# TG 18:1_34:4

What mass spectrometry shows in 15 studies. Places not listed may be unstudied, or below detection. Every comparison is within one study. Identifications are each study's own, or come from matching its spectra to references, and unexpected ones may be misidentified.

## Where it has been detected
blood plasma (Homo sapiens); 4 studies
liver (Mus musculus); 2 studies
blood serum (Homo sapiens); 1 study
umbilical cord blood plasma (Homo sapiens); 1 study
MCF-7 cells (Homo sapiens); 1 study
T-47D cells (Homo sapiens); 1 study
A549 cells (Homo sapiens); 1 study
liver tumor (Mus musculus); 1 study
blood plasma (Mus musculus); 1 study
white adipose tissue (Myotis lucifugus); 1 study
liver (Rattus norvegicus); 1 study

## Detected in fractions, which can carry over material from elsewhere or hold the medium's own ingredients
SH-SY5Y cells, endolysosomes (Homo sapiens); 1 study

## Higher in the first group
long-chain triglyceride ketogenic diet vs control diet, in plasma of mice bearing A375 human melanoma xenografts: 1.6× (n=11)
long-chain triglyceride ketogenic diet vs control diet, in plasma of mice bearing WM3000 human melanoma xenografts: 2.4× (n=12)
LCT-MCT ketogenic diet vs control diet, in plasma of mice bearing WM3000 human melanoma xenografts: 2.5× (n=12)
long-chain triglyceride ketogenic diet vs control diet, in plasma of mice bearing WM47 human melanoma xenografts: 1.8× (n=7)
TLR2 ligand (48 h) vs no ligand, both preloaded with acetylated LDL, in bone marrow-derived macrophages from male C57BL/6J mice: 2.1× (n=4)
TLR3 ligand (48 h) vs no ligand, both preloaded with acetylated LDL, in bone marrow-derived macrophages from male C57BL/6J mice: 7× (n=4)
TLR4 ligand (48 h) vs no ligand, both preloaded with acetylated LDL, in bone marrow-derived macrophages from male C57BL/6J mice: 23× (n=4)
TLR7 ligand (48 h) vs no ligand, both preloaded with acetylated LDL, in bone marrow-derived macrophages from male C57BL/6J mice: 16× (n=4)
TLR9 ligand (48 h) vs no ligand, both preloaded with acetylated LDL, in bone marrow-derived macrophages from male C57BL/6J mice: 2.9× (n=4)
high fat diet vs control diet, both PBS injected, in liver of adult male C57BL/6N mice: 3× (n=4)
giredestrant plus palbociclib (7 days) vs DMSO, in human MCF-7 breast cancer cells: 2.6× (n=4)